# Nae1 NEDD8-activating enzyme E1 regulatory subunit, Mus musculus (entries 1 to 164 of 328)

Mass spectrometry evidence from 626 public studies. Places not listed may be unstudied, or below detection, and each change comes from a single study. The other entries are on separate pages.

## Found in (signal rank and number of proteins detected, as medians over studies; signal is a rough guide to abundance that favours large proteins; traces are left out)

round spermatids | no. 450 of 6100 (2 studies, 390 to 510)
nucleus pulposus | no. 590 of 4300 (1 study)
diaphragm | no. 830 of 6100 (1 study)
spermatocytes | no. 1000 of 7000 (1 study)
LM3 cells | no. 910 of 5800 (1 study)
embryo head | no. 1100 of 7400 (1 study)
testis | no. 950 of 5500 (8 studies, middle half 810 to 1200)
dorsal root ganglion | no. 1200 of 7900 (3 studies, 1000 to 1300)
neural retina | no. 1000 of 6200 (2 studies, 890 to 1200)
cortical neurons (Mus musculus with West Nile virus) | no. 930 of 4800 (1 study)
cortical astrocytes | no. 1100 of 6500 (1 study)
sciatic nerve | no. 1000 of 5500 (6 studies, 820 to 3100)
calvarial osteoblasts | no. 960 of 4800 (1 study)
glomeruli | no. 1400 of 9700 (1 study)
CGR8 cells | no. 1100 of 6000 (1 study)
peripheral nerve | no. 790 of 2900 (1 study)
hepatoma cells | no. 1400 of 8600 (1 study)
iKras PDAC cells | no. 1100 of 5100 (1 study)
cortical GFP-negative cells | no. 940 of 3900 (2 studies, 580 to 1300)
paw skin | no. 1300 of 6900 (2 studies, 1000 to 1600)
MH22a cells | no. 1200 of 6300 (1 study)
tenocytes | no. 1300 of 6200 (1 study)
midbrain | no. 1200 of 5100 (1 study)
lung fibroblasts | no. 1400 of 7100 (1 study)
retinal progenitor cells | no. 1100 of 4700 (1 study)
thalamus | no. 1600 of 8800 (1 study)
pluripotent stem cells | no. 1400 of 7000 (1 study)
soleus muscle | no. 1200 of 4800 (5 studies, 780 to 1800)
podocytes | no. 1300 of 5500 (2 studies, 1100 to 1500)
neocortex | no. 1200 of 5100 (1 study)
MutuDC cells | no. 1400 of 6400 (1 study)
neural progenitor cells | no. 1200 of 4600 (2 studies, 860 to 1500)
ML-1 cells | no. 1500 of 7000 (1 study)
rod photoreceptors | no. 580 of 1100 (1 study)
small cell lung cancer cells | no. 1300 of 5700 (1 study)
quadriceps muscle | no. 1100 of 4200 (2 studies, 1000 to 1300)
naive CD8+ T cells | no. 1200 of 4700 (2 studies, 850 to 1600)
cortex | no. 1200 of 4200 (3 studies, 700 to 1500)
embryonic cerebral cortex | no. 1400 of 6200 (2 studies, 1100 to 1700)
pancreatic islets | no. 1400 of 5900 (5 studies, 1400 to 2200)
lens fiber cells | no. 870 of 2300 (1 study)
natural killer cells | no. 1200 of 4600 (1 study)
activated B cells | no. 1600 of 7800 (2 studies, 1500 to 1700)
thoracic aorta | no. 1600 of 7900 (1 study)
left atrium | no. 1300 of 5300 (2 studies, 1200 to 1400)
retina | no. 1100 of 3800 (14 studies, middle half 860 to 1300)
C2C12 cells | no. 1400 of 6100 (2 studies, 1300 to 1600)
cerebellum | no. 1100 of 3600 (11 studies, middle half 970 to 1400)
NSC-34 cells | no. 1500 of 6300 (1 study)
gastruloids | no. 1400 of 5000 (1 study)
forebrain excitatory neurons | no. 1300 of 4700 (1 study)
neuroblastoma tumor | no. 1700 of 8200 (2 studies, 1000 to 2400)
B16-F10 cells | no. 1600 of 7400 (1 study)
right atrium | no. 1400 of 5500 (2 studies, 1300 to 1600)
primary myoblasts | no. 1500 of 6000 (1 study)
muscle satellite cells | no. 1000 of 2700 (1 study)
head | no. 1500 of 5800 (1 study)
NCU10K cells | no. 1200 of 3600 (1 study)
brainstem | no. 1400 of 5000 (2 studies, 960 to 1900)
corpus callosum | no. 1400 of 5100 (2 studies, 1100 to 1800)
left ventricle | no. 1400 of 4800 (5 studies, 1100 to 1800)
lung adenocarcinoma cells | no. 1500 of 5500 (1 study)
cone photoreceptors | no. 690 of 1100 (1 study)
KPK cells | no. 1300 of 3700 (1 study)
embryonic stem cells | no. 1500 of 5000 (24 studies, middle half 1200 to 1800)
posterior presomitic mesoderm | no. 1800 of 7400 (1 study)
Neuro-2a cells | no. 1800 of 7200 (2 studies, 1600 to 2000)
reticulocytes | no. 940 of 2000 (1 study)
striatum | no. 1600 of 5700 (7 studies, 1100 to 2400)
anterior presomitic mesoderm | no. 1800 of 7500 (1 study)
mammary tumor cells | no. 1100 of 2700 (1 study)
muscle stem cells | no. 1600 of 5900 (2 studies, 1500 to 1700)
right ventricle | no. 1500 of 4800 (4 studies, 1200 to 1600)
sperm | no. 1300 of 3800 (2 studies, 1000 to 1600)
rectus femoris muscle | no. 1100 of 2700 (1 study)
N9 microglia | no. 1700 of 6300 (1 study)
Th2 cells | no. 1800 of 7200 (2 studies, 1600 to 2000)
MEF cells | no. 1500 of 5100 (1 study)
gastrocnemius muscle | no. 1300 of 3800 (4 studies, 890 to 1700)
cultured microglia | no. 1800 of 7000 (1 study)
cerebral cortex | no. 1500 of 4800 (14 studies, middle half 1400 to 1600)
reprogrammed hepatocytes | no. 1300 of 3800 (1 study)
liver endothelial cells | no. 1400 of 4100 (1 study)
somites | no. 1900 of 7500 (1 study)
spleen B cells | no. 1700 of 5900 (2 studies, 1500 to 1900)
bEnd.3 cells | no. 1600 of 5300 (2 studies, 1500 to 1600)
glomerular endothelial cells | no. 1400 of 4000 (1 study)
brain | no. 1600 of 5100 (41 studies, middle half 1300 to 1900)
CLU177 cells | no. 1400 of 4100 (1 study)
spinal cord macrophages | no. 2000 of 8400 (1 study)
hypothalamus | no. 1600 of 5000 (8 studies, middle half 1200 to 2100)
primary neurons | no. 2200 of 9200 (1 study)
CD8+ T cells | no. 1800 of 6500 (14 studies, middle half 1500 to 2000)
dentate gyrus granule cell layer | no. 1400 of 3700 (1 study)
late 2-cell embryo | no. 1600 of 5200 (2 studies, 1600 to 1700)
spinal cord neural stem cells | no. 1700 of 5400 (1 study)
mIMCD-3 cells | no. 1600 of 5100 (2 studies, 1400 to 1900)
heart infarct border zone | no. 1200 of 2900 (1 study)
prefrontal cortex | no. 1700 of 5600 (4 studies, 1100 to 3100)
CD4+ T cells | no. 1900 of 6600 (8 studies, middle half 1700 to 2100)
hippocampus | no. 1500 of 4300 (40 studies, middle half 1300 to 1900)
blastocyst | no. 1500 of 4200 (3 studies, 1300 to 1900)
thymus | no. 2000 of 7800 (3 studies, 1800 to 2700)
morula | no. 1500 of 4300 (2 studies, 1300 to 1800)
BV-2 cells | no. 1800 of 6200 (3 studies, 1600 to 2800)
fibroblasts | no. 1900 of 6400 (2 studies, 1500 to 2300)
olfactory bulb | no. 1600 of 4800 (2 studies, 1400 to 1800)
B16 cells | no. 1800 of 5600 (1 study)
microglia | no. 1800 of 6000 (9 studies, middle half 1600 to 2000)
MII oocytes | no. 1700 of 5200 (3 studies, 1600 to 2000)
astrocytes | no. 2000 of 6800 (2 studies, 1900 to 2000)
oocytes | no. 1400 of 3700 (3 studies, 1100 to 1700)
ventral tegmental area | no. 1400 of 3200 (1 study)
marginal zone B cells | no. 1700 of 4900 (1 study)
cortical neurons | no. 1700 of 5200 (8 studies, middle half 1400 to 2000)
AML12 cells | no. 1500 of 4100 (3 studies, 960 to 2000)
splenic marginal zone B cells | no. 1700 of 4900 (1 study)
cancer-associated fibroblasts | no. 1800 of 5500 (1 study)
hippocampal CA pyramidal cell layer | no. 1500 of 3800 (1 study)
spermatogonia | no. 1900 of 5900 (2 studies, 1000 to 2700)
granulosa cells | no. 1400 of 3200 (1 study)
cardiac endothelial cells | no. 1100 of 2100 (1 study)
ovary | no. 2000 of 6900 (2 studies, 1600 to 2500)
Paneth cells (Mus musculus with Salmonella enterica) | no. 1700 of 4600 (1 study)
Hoxb8-derived macrophages | no. 1600 of 4300 (1 study)
E0771 cells | no. 1900 of 6000 (1 study)
kidney glomerulus | no. 2300 of 8800 (1 study)
8-cell embryo | no. 1500 of 3900 (2 studies)
cardiac outflow tract | no. 1900 of 6200 (1 study)
embryonic fibroblasts | no. 1800 of 5500 (23 studies, middle half 1400 to 2000)
cortical cultures (Mus musculus with Human alphaherpesvirus 1) | no. 1600 of 4100 (1 study)
blood myeloid cells | no. 1900 of 6000 (1 study)
Paneth cells | no. 1700 of 4600 (1 study)
cytotoxic T cells | no. 2000 of 6600 (5 studies, 1600 to 2800)
pericytes | no. 1800 of 5000 (1 study)
heart left ventricle | no. 1600 of 4200 (5 studies, 1200 to 2000)
Hepa 1-6 cells | no. 2000 of 6100 (2 studies, 1600 to 2400)
skeletal muscle | no. 1500 of 3700 (11 studies, middle half 1400 to 1800)
IMG microglial cells | no. 2300 of 7700 (2 studies, 2200 to 2300)
kidney medullary cells | no. 1700 of 4200 (1 study)
lung | no. 2000 of 6300 (15 studies, middle half 1700 to 2500)
colon epithelial cells | no. 2100 of 6800 (3 studies, 1000 to 3600)
peritoneal macrophages | no. 2100 of 6800 (1 study)
BMA3.1A7 cells | no. 1900 of 5500 (1 study)
C2C12 myoblasts | no. 1100 of 1700 (1 study)
subcutaneous adipose tissue | no. 2000 of 6200 (2 studies, 1800 to 2300)
adipose tissue | no. 2100 of 6500 (1 study)
circle of Willis | no. 1600 of 4000 (1 study)
hepatocytes | no. 2300 of 7600 (3 studies, 1900 to 4700)
small intestine | no. 2000 of 6000 (2 studies, 1700 to 2400)
NIH-3T3 cells | no. 1800 of 4900 (7 studies, 780 to 2800)
MPC3 cells | no. 1300 of 2500 (1 study)
colon | no. 2300 of 7500 (5 studies, 930 to 3900)
spinal cord | no. 1500 of 3400 (4 studies, 1200 to 1900)
back skin | no. 1600 of 3600 (1 study)
blood progenitor cells | no. 2400 of 8300 (1 study)
late 1-cell embryo | no. 1900 of 5200 (2 studies, 1700 to 2100)
neural stem cells | no. 1700 of 4000 (3 studies, 1500 to 1700)
naive CD4+ T cells | no. 1700 of 3800 (3 studies, 1600 to 1900)
cortical cultures | no. 1700 of 4200 (1 study)
spleen | no. 2300 of 7000 (10 studies, middle half 2100 to 2700)
mesangial cells | no. 1600 of 3500 (1 study)
MIN6 cells | no. 2000 of 5600 (2 studies, 1400 to 2700)
forebrain | no. 2400 of 7600 (1 study)